# atpD (ATP synthase subunit beta) in Francisella tularensis [A0Q8D9]

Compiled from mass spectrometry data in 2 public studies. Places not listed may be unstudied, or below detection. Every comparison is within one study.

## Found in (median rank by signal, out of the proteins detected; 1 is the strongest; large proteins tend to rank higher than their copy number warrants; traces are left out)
- cultured cells  #13 of 1300 (1 study)

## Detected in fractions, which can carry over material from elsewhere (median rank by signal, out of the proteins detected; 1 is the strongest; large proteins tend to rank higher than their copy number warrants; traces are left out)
- cultured cells, membranes  #1 of 1100 (1 study)

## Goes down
- membrane-enriched fraction of Francisella tularensis subsp. novicida U112 cultures | lpxD1 null mutant vs wild type, both at 18 °C | 2.8× (n=3)
- membrane-enriched fraction of Francisella tularensis subsp. novicida U112 cultures | lpxD1 null mutant vs wild type, both at 21 °C | 2.1× (n=3)